**Trypanosoma cruzi Tc00.1047053506989.220, Band 7 domain-containing protein**

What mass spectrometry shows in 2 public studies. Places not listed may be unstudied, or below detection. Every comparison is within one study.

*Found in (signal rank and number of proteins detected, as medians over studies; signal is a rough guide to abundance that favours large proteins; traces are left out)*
  epimastigotes — #640 of 7500 (1 study)
  amastigotes — #710 of 4700 (1 study)
  trypomastigotes — #1100 of 3400 (1 study)
  cultured cells — #1000 of 1900 (1 study)